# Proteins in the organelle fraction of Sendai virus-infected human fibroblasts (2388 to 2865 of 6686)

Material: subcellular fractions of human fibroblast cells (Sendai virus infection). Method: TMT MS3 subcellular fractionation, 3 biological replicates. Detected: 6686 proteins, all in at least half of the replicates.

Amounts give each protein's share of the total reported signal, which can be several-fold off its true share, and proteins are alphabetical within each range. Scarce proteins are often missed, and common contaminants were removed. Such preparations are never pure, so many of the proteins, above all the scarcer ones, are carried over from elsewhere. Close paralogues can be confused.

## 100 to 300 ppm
sn-1-specific diacylglycerol lipase ABHD11 (ABHD11); Abl interactor 2 (ABI2); ATPase family gene 2 protein homolog B (AFG2B); AH receptor-interacting protein (AIP); tRNA endonuclease ANKZF1 (ANKZF1); AP-3 complex subunit sigma-1 (AP3S1); Rho guanine nucleotide exchange factor 18 (ARHGEF18); Activating signal cointegrator 1 complex subunit 2 (ASCC2); Copper-transporting ATPase 1 (ATP7A); Bcl-2-associated transcription factor 1 (BCLAF1); Fanconi anemia group J protein (BRIP1); TATA-binding protein-associated factor 172 (BTAF1); Caveolin-2 (CAV2); Cell cycle and apoptosis regulator protein 2 (CCAR2); Vacuolar fusion protein CCZ1 homolog B (CCZ1B); Complement decay-accelerating factor (CD55); Chromodomain-helicase-DNA-binding protein 1 (CHD1).
Calcineurin B homologous protein 1 (CHP1); Rootletin (CROCC); Diacylglycerol lipase-beta (DAGLB); DAZ-associated protein 1 (DAZAP1); Peroxisomal 2,4-dienoyl-CoA reductase [(3E)-enoyl-CoA-producing] (DECR2); Disks large-associated protein 4 (DLGAP4); DnaJ homolog subfamily C member 1 (DNAJC1); Enoyl-CoA delta isomerase 1, mitochondrial (ECI1); Translation initiation factor eIF2B subunit delta (EIF2B4); Emerin (EMD); Nuclease EXOG, mitochondrial (EXOG); Fatty acyl-CoA reductase 1 (FAR1); Fibulin-2 (FBLN2); Fibroblast growth factor receptor 1 (FGFR1); Follistatin (FST); N-acetylgalactosamine-6-sulfatase (GALNS); Growth hormone-inducible transmembrane protein (GHITM).
BLOC-2 complex member HPS3 (HPS3); Heparan sulfate 2-O-sulfotransferase 1 (HS2ST1); Interleukin-6 (IL6); LIM and senescent cell antigen-like-containing domain protein 2 (LIMS2); eEF1A lysine and N-terminal methyltransferase (METTL13); Alpha-1,6-mannosyl-glycoprotein 2-beta-N-acetylglucosaminyltransferase (MGAT2); Large ribosomal subunit protein uL13m (MRPL13); Large ribosomal subunit protein uL22m (MRPL22); Small ribosomal subunit protein mS35 (MRPS35); Mitochondrial carrier homolog 1 (MTCH1); N-alpha-acetyltransferase 16, NatA auxiliary subunit (NAA16); N-alpha-acetyltransferase 50 (NAA50); NADH dehydrogenase [ubiquinone] 1 alpha subcomplex subunit 2 (NDUFA2); E3 ubiquitin-protein ligase NEDD4 (NEDD4); Cancer-related nucleoside-triphosphatase (NTPCR); Oxidation resistance protein 1 (OXR1); Poly(A) polymerase alpha (PAPOLA).
Partitioning defective 3 homolog (PARD3); [Pyruvate dehydrogenase (acetyl-transferring)] kinase isozyme 1, mitochondrial (PDK1); PDZ and LIM domain protein 4 (PDLIM4); Pleckstrin homology-like domain family A member 2 (PHLDA2); GPI-anchor transamidase component PIGT (PIGT); Phosphatidylinositol 4-phosphate 5-kinase type-1 alpha (PIP5K1A); Urokinase plasminogen activator surface receptor (PLAUR); Pinin (PNN); DNA polymerase delta catalytic subunit (POLD1); Protein O-mannose kinase (POMK); Protein arginine N-methyltransferase 1 (PRMT1); Pre-mRNA-processing factor 19 (PRPF19); Ribose-phosphate pyrophosphokinase 2 (PRPS2); Proline-rich protein 11 (PRR11); Glutamyl-tRNA(Gln) amidotransferase subunit A, mitochondrial (QRSL1); Rab-like protein 3 (RABL3); GTP-binding nuclear protein Ran (RAN).
RNA-binding protein 25 (RBM25); Retinol dehydrogenase 14 (RDH14); RAB11-binding protein RELCH (RELCH); RNA 3'-terminal phosphate cyclase (RTCA); Protein SEC13 homolog (SEC13); Nucleotide exchange factor SIL1 (SIL1); Syntaxin-binding protein 5 (STXBP5); TBC1 domain family member 15 (TBC1D15); Mitochondrial import inner membrane translocase subunit Tim13 (TIMM13); Mitochondrial import inner membrane translocase subunit Tim23 (TIMM23); Complex I assembly factor TIMMDC1, mitochondrial (TIMMDC1); Transmembrane protein 115 (TMEM115); TOM1-like protein 2 (TOM1L2); U2 snRNP-associated SURP motif-containing protein (U2SURP); NEDD4-like E3 ubiquitin-protein ligase WWP2 (WWP2); Exportin-T (XPOT); Palmitoyltransferase ZDHHC13 (ZDHHC13).
Zinc finger FYVE domain-containing protein 21 (ZFYVE21).

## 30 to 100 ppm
Abl interactor 1 (ABI1); Golgi resident protein GCP60 (ACBD3); Medium-chain acyl-CoA ligase ACSF2, mitochondrial (ACSF2); Activin receptor type-1 (ACVR1); Disintegrin and metalloproteinase domain-containing protein 17 (ADAM17); Adenylosuccinate synthetase isozyme 2 (ADSS2); N(4)-(beta-N-acetylglucosaminyl)-L-asparaginase (AGA); Arf-GAP domain and FG repeat-containing protein 1 (AGFG1); Protein argonaute-1 (AGO1); S-adenosylhomocysteine hydrolase-like protein 1 (AHCYL1); Adenosylhomocysteinase 3 (AHCYL2); GTP:AMP phosphotransferase AK3, mitochondrial (AK3); Adenylate kinase 4, mitochondrial (AK4); RAC-beta serine/threonine-protein kinase (AKT2); 5-aminolevulinate synthase, non-specific, mitochondrial (ALAS1); Aldehyde dehydrogenase family 3 member A2 (ALDH3A2); Alpha-1,3/1,6-mannosyltransferase ALG2 (ALG2); Anaphase-promoting complex subunit 1 (ANAPC1); Ankyrin repeat domain-containing protein 13A (ANKRD13A); Serine/threonine-protein phosphatase 6 regulatory ankyrin repeat subunit A (ANKRD28); Adenomatous polyposis coli protein (APC); ADP-ribosylation factor GTPase-activating protein 2 (ARFGAP2); ADP-ribosylation factor-related protein 1 (ARFRP1); Rho GTPase-activating protein 22 (ARHGAP22); AT-rich interactive domain-containing protein 1A (ARID1A).
E3 ubiquitin-protein ligase ARIH1 (ARIH1); ATPase family AAA domain-containing protein 2 (ATAD2); Ubiquitin-like modifier-activating enzyme ATG7 (ATG7); V-type proton ATPase subunit S1 (ATP6AP1); Transcriptional regulator ATRX (ATRX); Cell death regulator Aven (AVEN); Beta-1,4-galactosyltransferase 1 (B4GALT1); Bromodomain adjacent to zinc finger domain protein 1A (BAZ1A); 2-oxoisovalerate dehydrogenase subunit beta, mitochondrial (BCKDHB); Bcl-2-like protein 13 (BCL2L13); Breakpoint cluster region protein (BCR); Protein bicaudal D homolog 1 (BICD1); Bone morphogenetic protein 1 (BMP1); Vesicle transport protein SEC20 (BNIP1); BRCA1-associated protein (BRAP); ADP-ribosyl cyclase/cyclic ADP-ribose hydrolase 2 (BST1); Mitotic checkpoint serine/threonine-protein kinase BUB1 beta (BUB1B); Mitotic checkpoint protein BUB3 (BUB3); Complement C1r subcomponent (C1R); Complement C4-A (C4A); Calpain small subunit 1 (CAPNS1); Protein CASC3 (CASC3); Coiled-coil domain-containing protein 134 (CCDC134); Coiled-coil domain-containing protein 90B, mitochondrial (CCDC90B); CD151 antigen (CD151).
Centrosomal protein of 135 kDa (CEP135); Centrosomal protein of 170 kDa protein B (CEP170B); Centrosomal protein of 192 kDa (CEP192); Cyclic GMP-AMP synthase (CGAS); Charged multivesicular body protein 1a (CHMP1A); Charged multivesicular body protein 1b (CHMP1B); Carbohydrate sulfotransferase 14 (CHST14); Carbohydrate sulfotransferase 3 (CHST3); Chondroitin sulfate synthase 1 (CHSY1); Clathrin light chain B (CLTB); CCR4-NOT transcription complex subunit 2 (CNOT2); Cytochrome c oxidase assembly factor 7 (COA7); COMM domain-containing protein 4 (COMMD4); COP9 signalosome complex subunit 3 (COPS3); Cytochrome c oxidase subunit 6B1 (COX6B1); Copine-2 (CPNE2); Cleavage and polyadenylation specificity factor subunit 1 (CPSF1); Carnitine O-palmitoyltransferase 2, mitochondrial (CPT2); Protein disulfide isomerase CRELD2 (CRELD2); Quinone oxidoreductase-like protein 1 (CRYZL1); Tyrosine-protein kinase CSK (CSK); Casein kinase II subunit alpha (CSNK2A1); Cysteine and glycine-rich protein 2 (CSRP2); Alpha-catulin (CTNNAL1); Cathepsin Z (CTSZ).
mRNA-decapping enzyme 1B (DCP1B); Dynactin subunit 3 (DCTN3); DCN1-like protein 3 (DCUN1D3); N(G),N(G)-dimethylarginine dimethylaminohydrolase 1 (DDAH1); Putative hydrolase DDAH2 (DDAH2); ATP-dependent RNA helicase DDX54 (DDX54); Density-regulated protein (DENR); 7-dehydrocholesterol reductase (DHCR7); Dihydroorotate dehydrogenase (quinone), mitochondrial (DHODH); ATP-dependent RNA helicase DHX8 (DHX8); Diablo IAP-binding mitochondrial protein (DIABLO); DIS3-like exonuclease 2 (DIS3L2); DnaJ homolog subfamily B member 14 (DNAJB14); Mitochondrial import inner membrane translocase subunit TIM14 (DNAJC19); DnaJ homolog subfamily C member 21 (DNAJC21); DnaJ homolog subfamily C member 5 (DNAJC5); DnaJ homolog subfamily C member 8 (DNAJC8); Deoxyribonuclease-2-alpha (DNASE2); Protein DOP1B (DOP1B); Dermatan-sulfate epimerase (DSE); Thymidylate kinase (DTYMK); Dysferlin (DYSF); Nondiscriminating glutamyl-tRNA synthetase EARS2, mitochondrial (EARS2); Peroxisomal bifunctional enzyme (EHHADH); Endoplasmic reticulum membrane protein complex subunit 7 (EMC7).
ER membrane protein complex subunit 8 (EMC8); Echinoderm microtubule-associated protein-like 3 (EML3); EGF domain-specific O-linked N-acetylglucosamine transferase (EOGT); Band 4.1-like protein 5 (EPB41L5); Epsin-2 (EPN2); Exonuclease 3'-5' domain-containing protein 2 (EXD2); Exostosin-2 (EXT2); FAS-associated factor 1 (FAF1); Serine protease FAM111A (FAM111A); Constitutive coactivator of PPAR-gamma-like protein 2 (FAM120C); Protein FAM136A (FAM136A); Protein FAM50A (FAM50A); Ubiquitin-like FUBI-ribosomal protein eS30 fusion protein (FAU); F-box/LRR-repeat protein 18 (FBXL18); Peptidyl-prolyl cis-trans isomerase FKBP11 (FKBP11); Peptidyl-prolyl cis-trans isomerase FKBP2 (FKBP2); Formin-1 (FMN1); Ferritin light chain (FTL); Tissue alpha-L-fucosidase (FUCA1); Guanylate-binding protein 1 (GBP1); GRIP and coiled-coil domain-containing protein 1 (GCC1); Glutaryl-CoA dehydrogenase, mitochondrial (GCDH); Gem-associated protein 4 (GEMIN4); mRNA export factor GLE1 (GLE1); Glycosyltransferase 8 domain-containing protein 2 (GLT8D2).
Guanine nucleotide-binding protein subunit alpha-12 (GNA12); Guanine nucleotide-binding protein-like 1 (GNL1); Nucleolar GTP-binding protein 2 (GNL2); Guanine nucleotide-binding protein-like 3 (GNL3); Golgi SNAP receptor complex member 1 (GOSR1); COP9 signalosome complex subunit 1 (GPS1); GRAM domain-containing protein 2B (GRAMD2B); Histone H1.3 (H1-3); Very-long-chain (3R)-3-hydroxyacyl-CoA dehydratase 3 (HACD3); Histidine--tRNA ligase, mitochondrial (HARS2); Lymphoid-specific helicase (HELLS); Probable helicase with zinc finger domain (HELZ); Probable E3 ubiquitin-protein ligase HERC1 (HERC1); Probable E3 ubiquitin-protein ligase HERC6 (HERC6); 3-hydroxyisobutyryl-CoA hydrolase, mitochondrial (HIBCH); Heterogeneous nuclear ribonucleoprotein H3 (HNRNPH3); Heat shock 70 kDa protein 4L (HSPA4L); Huntingtin (HTT); Isocitrate dehydrogenase [NAD] subunit gamma, mitochondrial (IDH3G); Interferon-induced protein 44 (IFI44); Inositol polyphosphate-5-phosphatase A (INPP5A); Ubiquitin-like protein ISG15 (ISG15); Integral membrane protein 2C (ITM2C); Protein ITPRID2 (ITPRID2); Inositol 1,4,5-trisphosphate receptor-interacting protein (ITPRIP).
Junctional cadherin 5-associated protein (JCAD); BTB/POZ domain-containing adapter for CUL3-mediated RhoA degradation protein 3 (KCTD10); Lysine-specific demethylase 3B (KDM3B); KH domain-containing, RNA-binding, signal transduction-associated protein 1 (KHDRBS1); Kinesin-like protein KIF20B (KIF20B); Kinesin heavy chain isoform 5A (KIF5A); Outer kinetochore KNL1 complex subunit KNL1 (KNL1); Small kinetochore-associated protein (KNSTRN); Importin subunit alpha-4 (KPNA3); Importin subunit alpha-3 (KPNA4); Importin subunit alpha-7 (KPNA6); RNA-directed RNA polymerase L (L) from Sendai virus; Inner nuclear membrane protein Man1 (LEMD3); DNA ligase 3 (LIG3); LIM and calponin homology domains-containing protein 1 (LIMCH1); LIM domain-containing protein 1 (LIMD1); Lysosomal acid lipase/cholesteryl ester hydrolase (LIPA); Lysophospholipid acyltransferase LPCAT4 (LPCAT4); Leucine-rich repeat and calponin homology domain-containing protein 4 (LRCH4); E3 ubiquitin-protein ligase LRSAM1 (LRSAM1); Melanoma-associated antigen D1 (MAGED1); Epididymis-specific alpha-mannosidase (MAN2B2); Microtubule-associated protein 1 light chain 3 beta (MAP1LC3B); Mitogen-activated protein kinase kinase kinase kinase 3 (MAP4K3); Membrane-bound acylglycerophosphatidylinositol O-acyltransferase MBOAT7 (MBOAT7).
Germinal-center associated nuclear protein (MCM3AP); Mediator of DNA damage checkpoint protein 1 (MDC1); Enoyl-[acyl-carrier-protein] reductase, mitochondrial (MECR); MICOS complex subunit MIC13 (MICOS13); Calcium uptake protein 2, mitochondrial (MICU2); Muskelin (MKLN1); E3 ubiquitin-protein ligase makorin-2 (MKRN2); Mixed lineage kinase domain-like protein (MLKL); 72 kDa type IV collagenase (MMP2); MOB kinase activator 1B (MOB1B); MORC family CW-type zinc finger protein 3 (MORC3); 55 kDa erythrocyte membrane protein (MPP1); Double-strand break repair protein MRE11 (MRE11); Large ribosomal subunit protein uL2m (MRPL2); Large ribosomal subunit protein bL21m (MRPL21); Large ribosomal subunit protein bL27m (MRPL27); Large ribosomal subunit protein mL38 (MRPL38); Large ribosomal subunit protein mL41 (MRPL41); Large ribosomal subunit protein mL48 (MRPL48); Large ribosomal subunit protein mL62 (MRPL58); Small ribosomal subunit protein uS15m (MRPS15); Large ribosomal subunit protein mL66 (MRPS18A); Small ribosomal subunit protein mS40 (MRPS18B); Small ribosomal subunit protein mS23 (MRPS23); Small ribosomal subunit protein mS25 (MRPS25).
Small ribosomal subunit protein bS1m (MRPS28); Ribosome-recycling factor, mitochondrial (MRRF); mRNA turnover protein 4 homolog (MRTO4); Translation initiation factor IF-2, mitochondrial (MTIF2); Metaxin-1 (MTX1); Interferon-induced GTP-binding protein Mx1 (MX1); c-Myc-binding protein (MYCBP); Mitotic-spindle organizing protein 2A (MZT2A); N-alpha-acetyltransferase 10 (NAA10); NAD kinase 2, mitochondrial (NADK2); Alpha-N-acetylglucosaminidase (NAGLU); Asparaginyl-tRNA synthetase (NARS2); Condensin-2 complex subunit G2 (NCAPG2); Nuclear receptor coactivator 7 (NCOA7); Nucleoporin NDC1 (NDC1); Bifunctional heparan sulfate N-deacetylase/N-sulfotransferase 1 (NDST1); NADH dehydrogenase [ubiquinone] 1 alpha subcomplex subunit 12 (NDUFA12); NADH dehydrogenase [ubiquinone] 1 alpha subcomplex subunit 7 (NDUFA7); NADH dehydrogenase [ubiquinone] 1 alpha subcomplex subunit 8 (NDUFA8); NADH dehydrogenase [ubiquinone] 1 beta subcomplex subunit 3 (NDUFB3); NADH dehydrogenase [ubiquinone] iron-sulfur protein 7, mitochondrial (NDUFS7); Adaptin ear-binding coat-associated protein 1 (NECAP1); Nectin-3 (NECTIN3); Negative elongation factor E (NELFE); Nuclear factor NF-kappa-B p100 subunit (NFKB2).
Nipped-B-like protein (NIPBL); Nucleolar protein 58 (NOP58); Histone-lysine N-methyltransferase NSD2 (NSD2); 5'-nucleotidase domain-containing protein 2 (NT5DC2); Nuclear pore complex protein Nup160 (NUP160); Nucleoporin NUP188 (NUP188); Optineurin (OPTN); ATPase PAAT (PAAT); Protein kinase C and casein kinase substrate in neurons protein 3 (PACSIN3); Serine/threonine-protein kinase PAK 3 (PAK3); Protein polybromo-1 (PBRM1); Pyruvate dehydrogenase protein X component, mitochondrial (PDHX); PDZ domain-containing protein 8 (PDZD8); Pescadillo homolog (PES1); Prefoldin subunit 2 (PFDN2); Prefoldin subunit 6 (PFDN6); Phosphatase and actin regulator 4 (PHACTR4); Phosphatidylinositol 4-kinase type 2-beta (PI4K2B); 1-phosphatidylinositol 3-phosphate 5-kinase (PIKFYVE); Lysosomal phospholipase A and acyltransferase (PLA2G15); DNA polymerase alpha catalytic subunit (POLA1); Polymerase delta-interacting protein 2 (POLDIP2); Ribonucleases P/MRP protein subunit POP1 (POP1); Peptidyl-prolyl cis-trans isomerase E (PPIE); Protein phosphatase methylesterase 1 (PPME1).
Serine/threonine-protein phosphatase PP1-beta catalytic subunit (PPP1CB); Protein phosphatase 1 regulatory subunit 7 (PPP1R7); Serine/threonine-protein phosphatase 2A catalytic subunit beta isoform (PPP2CB); Serine/threonine-protein phosphatase 2A 65 kDa regulatory subunit A beta isoform (PPP2R1B); Serine/threonine-protein phosphatase 2A 56 kDa regulatory subunit epsilon isoform (PPP2R5E); Serine/threonine-protein phosphatase 5 (PPP5C); Prolyl endopeptidase-like (PREPL); 5'-AMP-activated protein kinase subunit gamma-1 (PRKAG1); Proteasome subunit alpha type-2 (PSMA2); Proteasome subunit beta type-1 (PSMB1); Proteasome subunit beta type-5 (PSMB5); Proteasome subunit beta type-6 (PSMB6); 26S proteasome non-ATPase regulatory subunit 4 (PSMD4); 26S proteasome non-ATPase regulatory subunit 7 (PSMD7); Proteasome activator complex subunit 2 (PSME2); Paraspeckle component 1 (PSPC1); Prostaglandin reductase 1 (PTGR1); Tyrosine-protein phosphatase non-receptor type 2 (PTPN2); Receptor-type tyrosine-protein phosphatase F (PTPRF); Receptor-type tyrosine-protein phosphatase gamma (PTPRG); Receptor-type tyrosine-protein phosphatase kappa (PTPRK); Pseudouridylate synthase 7 homolog (PUS7); Uncharacterized protein FLJ45252 (Q6ZSR9); Sulfhydryl oxidase 1 (QSOX1); Ras-related protein Rab-15 (RAB15).
Ras-related protein Rab-3A (RAB3A); Ras-related protein Rab-8A (RAB8A); Ras-related protein Rab-9A (RAB9A); mRNA export factor RAE1 (RAE1); Ral GTPase-activating protein subunit beta (RALGAPB); RNA-binding protein 39 (RBM39); RNA-binding protein 4 (RBM4); Rabenosyn-5 (RBSN); Receptor expression-enhancing protein 3 (REEP3); GTP-binding protein Rheb (RHEB); Mitochondrial Rho GTPase 1 (RHOT1); Receptor-interacting serine/threonine-protein kinase 2 (RIPK2); Required for meiotic nuclear division protein 1 homolog (RMND1); E3 ubiquitin-protein ligase BRE1B (RNF40); RNA-binding protein RO60 (RO60); Ribosomal protein S6 kinase alpha-3 (RPS6KA3); Ras-related GTP-binding protein C (RRAGC); Protein S100-A11 (S100A11); Protein S100-A6 (S100A6); Spliceosome associated factor 3, U4/U6 recycling protein (SART3); Secretory carrier-associated membrane protein 1 (SCAMP1); Stearoyl-CoA desaturase (SCD); Stromal cell-derived factor 2 (SDF2); Selenocysteine insertion sequence-binding protein 2-like (SECISBP2L); Semaphorin-3D (SEMA3D).
Splicing factor 1 (SF1); SHC-transforming protein 1 (SHC1); Solute carrier family 12 member 9 (SLC12A9); Sodium-dependent phosphate transporter 2 (SLC20A2); Mitochondrial carnitine/acylcarnitine carrier protein (SLC25A20); High affinity cationic amino acid transporter 1 (SLC7A1); Large neutral amino acids transporter small subunit 1 (SLC7A5); Sodium/hydrogen exchanger 1 (SLC9A1); Schlafen family member 5 (SLFN5); SAFB-like transcription modulator (SLTM); SWI/SNF complex subunit SMARCC1 (SMARCC1); Telomerase-binding protein EST1A (SMG6); Nonsense-mediated mRNA decay factor SMG7 (SMG7); U1 small nuclear ribonucleoprotein 70 kDa (SNRNP70); U1 small nuclear ribonucleoprotein A (SNRPA); Small nuclear ribonucleoprotein Sm D3 (SNRPD3); SNW domain-containing protein 1 (SNW1); Sorting nexin-14 (SNX14); Sorting nexin-7 (SNX7); Signal peptidase complex subunit 3 (SPCS3); Mitochondrial inner membrane m-AAA protease component paraplegin (SPG7); Signal peptide peptidase-like 2A (SPPL2A); Spectrin beta chain, non-erythrocytic 2 (SPTBN2); Signal recognition particle 19 kDa protein (SRP19); Suppressor of tumorigenicity 7 protein (ST7).
Cohesin subunit SA-2 (STAG2); Starch-binding domain-containing protein 1 (STBD1); Syntaxin-10 (STX10); Syntaxin-16 (STX16); Syntaxin-8 (STX8); Protein SGT1 homolog (SUGT1); Inactive C-alpha-formylglycine-generating enzyme 2 (SUMF2); SUN domain-containing protein 2 (SUN2); Transcription elongation factor SPT5 (SUPT5H); Synapse-associated protein 1 (SYAP1); Rho GTPase-activating protein SYDE1 (SYDE1); Synergin gamma (SYNRG); Synaptophysin-like protein 1 (SYPL1); Transforming acidic coiled-coil-containing protein 3 (TACC3); TAR DNA-binding protein 43 (TARDBP); TBC1 domain family member 24 (TBC1D24); TBC1 domain family member 4 (TBC1D4); TBC1 domain family member 8B (TBC1D8B); TBC domain-containing protein kinase-like protein (TBCK); Serine/threonine-protein kinase TBK1 (TBK1); Transcription elongation factor A protein 1 (TCEA1); Tectonin beta-propeller repeat-containing protein 2 (TECPR2); Teneurin-3 (TENM3); THO complex subunit 2 (THOC2); Thimet oligopeptidase (THOP1).
Mitochondrial import inner membrane translocase subunit Tim10 (TIMM10); Mitochondrial import inner membrane translocase subunit Tim21 (TIMM21); Metalloproteinase inhibitor 2 (TIMP2); Transmembrane protein 192 (TMEM192); Transmembrane protein 263 (TMEM263); Cell cycle control protein 50A (TMEM30A); Protein-tyrosine sulfotransferase 2 (TPST2); Trafficking protein particle complex subunit 12 (TRAPPC12); Trafficking protein particle complex subunit 6B (TRAPPC6B); Tripartite motif-containing protein 5 (TRIM5); Thyroid receptor-interacting protein 6 (TRIP6); Pseudouridylate synthase TRUB1 (TRUB1); Hamartin (TSC1); Translin-associated protein X (TSNAX); Testis-specific Y-encoded-like protein 5 (TSPYL5); Pre-rRNA-processing protein TSR1 homolog (TSR1); Tubulin--tyrosine ligase-like protein 12 (TTLL12); Thioredoxin-interacting protein (TXNIP); Thymidylate synthase (TYMS); Ubiquitin-like modifier-activating enzyme 5 (UBA5); Ubiquitin-conjugating enzyme E2 L3 (UBE2L3); Ubiquitin-conjugating enzyme E2 variant 1 (UBE2V1); Ubiquitin-conjugating enzyme E2 Z (UBE2Z); Ubiquitin-protein ligase E3C (UBE3C); Ubiquitin conjugation factor E4 A (UBE4A).
E3 ubiquitin-protein ligase UBR1 (UBR1); Ubiquitin carboxyl-terminal hydrolase 13 (USP13); U3 small nucleolar RNA-associated protein 14 homolog A (UTP14A); Vesicle-associated membrane protein 2 (VAMP2); Vasorin (VASN); Guanine nucleotide exchange factor VAV2 (VAV2); Spermatogenesis-defective protein 39 homolog (VIPAS39); Vacuolar protein sorting-associated protein VTA1 homolog (VTA1); Wings apart-like protein homolog (WAPL); Tryptophan--tRNA ligase, mitochondrial (WARS2); WASH complex subunit 2C (WASHC2C); WASH complex subunit 3 (WASHC3); WD repeat and HMG-box DNA-binding protein 1 (WDHD1); WD repeat-containing protein 3 (WDR3); WD repeat-containing protein 44 (WDR44); Pre-mRNA-splicing factor SYF1 (XAB2); Protein YIPF3 (YIPF3).